## Arabidopsis thaliana RCCR Red chlorophyll catabolite reductase, chloroplastic

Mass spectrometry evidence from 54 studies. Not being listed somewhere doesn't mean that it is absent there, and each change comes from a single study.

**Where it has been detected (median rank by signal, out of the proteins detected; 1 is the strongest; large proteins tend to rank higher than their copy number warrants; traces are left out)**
- seed; rank 990 of 7800 (1 study)
- leaf; rank 810 of 2500 (15 studies, middle half 540 to 1000)
- leaf epidermis; rank 990 of 3700 (1 study)
- rosette; rank 980 of 3100 (4 studies, 960 to 1700)
- dry seed; rank 940 of 2800 (1 study)
- seedling; rank 1100 of 3900 (18 studies, middle half 830 to 1800)
- whole plant; rank 1300 of 4600 (5 studies, 730 to 1800)
- leaf epidermis (Arabidopsis thaliana with Fusarium graminearum); rank 1200 of 3600 (1 study)
- shoot; rank 1300 of 4400 (5 studies, 570 to 1500)
- seedling (Arabidopsis thaliana with Actinacidiphila bryophytorum); rank 990 of 2400 (1 study)
- seedling (Arabidopsis thaliana with Actinacidiphila cocklensis); rank 1000 of 2400 (1 study)
- root; rank 3000 of 7100 (4 studies, 2300 to 4400)
- cultured cells; rank 2900 of 5100 (2 studies, 1300 to 4500)
- cell suspension culture; rank 2800 of 4800 (1 study)

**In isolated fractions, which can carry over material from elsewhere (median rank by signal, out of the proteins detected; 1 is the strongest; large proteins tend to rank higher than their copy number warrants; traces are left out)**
- leaf, chloroplasts; rank 360 of 1400 (1 study)
- seed, monosomes; rank 1000 of 6300 (1 study)
- seed, polysomes; rank 1000 of 5300 (1 study)

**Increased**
- Cvi-0 vs Col-0, imbibed seeds, monosomal fraction — seeds of Arabidopsis thaliana accession Cvi-0 vs seeds of Arabidopsis thaliana accession Col-0 — 2.5-fold (n=3)
- 48 h white light vs 0 h (etiolated) — whole seedlings of Arabidopsis thaliana Col-0 grown 3 days in the dark — 1.8-fold (n=3)
- 72 h white light vs 0 h (etiolated) — whole seedlings of Arabidopsis thaliana Col-0 grown 3 days in the dark — 1.6-fold (n=3)
- 96 h white light vs 0 h (etiolated) — whole seedlings of Arabidopsis thaliana Col-0 grown 3 days in the dark — 1.7-fold (n=3)
- light-grown vs dark-grown — Arabidopsis thaliana cell suspension cultures — 1.8-fold (n=4)

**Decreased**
- imbibed (48 h) vs freshly harvested seeds, polysomal fraction — seeds of Arabidopsis thaliana accession Col-0 — 4.6-fold (n=3)
- gun1-101 clpc1 double mutant (20 days) vs wild type (11 days) — seedlings of Arabidopsis thaliana Col-0 — 3.1-fold (n=3)
- heterozygous uS10c deletion vs wild type — 3-day-old Arabidopsis thaliana seedlings — 1.7-fold (n=3)
- bpg2 mutant with heterozygous uS10c deletion vs wild type — 3-day-old Arabidopsis thaliana seedlings — 2.8-fold (n=3)
- rof1 rof2 double mutant vs wild type, both at 22 °C — rof1 rof2 double mutant Arabidopsis thaliana seedlings vs wild-type Arabidopsis thaliana seedlings — 1.8-fold (n=3)
- lincomycin vs untreated, in Col-0 — 6-day-old Arabidopsis thaliana Col-0 seedlings — 3.8-fold (n=3)
- var1-1 mutant vs wild type, under cold stress at 12 °C — whole Arabidopsis thaliana plants — 1.9-fold (n=3)